# Chrm1, Muscarinic acetylcholine receptor M1, Mus musculus [P12657]

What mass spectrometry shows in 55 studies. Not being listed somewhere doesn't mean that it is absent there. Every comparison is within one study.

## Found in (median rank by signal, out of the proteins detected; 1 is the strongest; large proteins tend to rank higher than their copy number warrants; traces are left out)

cultured hippocampal neurons; no. 1700 of 4400 (1 study)
cytotoxic T cells; no. 2500 of 6800 (2 studies, 1100 to 3800)
cerebral cortex; no. 2600 of 6500 (6 studies, 2000 to 4100)
cortex; no. 2400 of 5400 (2 studies, 2000 to 2800)
hippocampus; no. 2700 of 5900 (18 studies, middle half 2000 to 2900)
forebrain excitatory neurons; no. 2400 of 4700 (1 study)
hippocampal CA pyramidal cell layer; no. 2200 of 3800 (1 study)
striatum; no. 2900 of 6100 (6 studies, 1800 to 5600)
brain; no. 3100 of 6800 (12 studies, middle half 3000 to 4300)
dentate gyrus granule cell layer; no. 2400 of 3700 (1 study)
hippocampal neurons; no. 3700 of 8000 (1 study)
prefrontal cortex; no. 3500 of 6200 (3 studies, 2500 to 3900)
primary neurons; no. 4800 of 9200 (1 study)
retina; no. 5100 of 7700 (1 study)

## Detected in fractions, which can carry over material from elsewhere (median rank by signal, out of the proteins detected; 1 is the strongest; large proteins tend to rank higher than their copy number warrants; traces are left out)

hippocampus, synaptosomes; no. 1200 of 5600 (2 studies, 690 to 1600)
cerebral cortex, synaptosomes; no. 2000 of 8100 (1 study)

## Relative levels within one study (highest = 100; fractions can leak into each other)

cerebral cortex 100, hippocampus 74
hippocampus 100, frontal cortex 83, olfactory bulb 40, striatum 21, down to tectum 3

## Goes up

4 weeks vs 1 week of age, in brain of C57BL/6J mice: 2.7-fold (n=9)

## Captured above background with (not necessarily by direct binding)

PSD95-TurboID in stratum oriens vs control TurboID, in biotinylated proteins captured from hippocampal CA1 of mice: 2.6-fold (n=4)
PSD95 intrabody-TurboID vs control TurboID, in biotinylated proteins captured from hippocampal CA1 pyramidal neurons of mice: 2.7-fold (n=4)

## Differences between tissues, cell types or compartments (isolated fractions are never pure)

cerebellum vs frontal cortex, in Mus musculus: quantified only in Frontal cortex (n=8)

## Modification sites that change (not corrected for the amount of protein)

S228 phosphorylation (P12657): high KCl (56 mM, 5 min) vs low KCl (5.6 mM, 5 min), in cultured hippocampal neurons from mouse embryos (DIV21): 1.9-fold higher (n=4)
S321 phosphorylation (P12657): high KCl (56 mM, 5 min) vs low KCl (5.6 mM, 5 min), in cultured hippocampal neurons from mouse embryos (DIV21): 1.5-fold lower (n=4)
S322 phosphorylation (P12657): high KCl (56 mM, 5 min) vs low KCl (5.6 mM, 5 min), in cultured hippocampal neurons from mouse embryos (DIV21): 1.5-fold lower (n=4)
S451 phosphorylation (P12657): pilocarpine-induced status epilepticus vs mock treatment, both 4 h after, diazepam given to both, in hippocampus of adult male C57BL/6N mice: 1.4-fold lower (n=4)
S451+T455+S457 phosphorylation (P12657): TrkC D240A;D242A knock-in vs wild type, in cortex of 4-6 week-old mice: 1.5-fold higher (n=4)
T230 phosphorylation (P12657): pilocarpine-induced status epilepticus vs mock treatment, both 24 h after, diazepam given to both, in hippocampus of adult male C57BL/6N mice: 1.6-fold lower (n=4)
T455 phosphorylation (P12657): TrkC D240A;D242A knock-in vs wild type, in cortex of 4-6 week-old mice: 1.5-fold lower (n=4)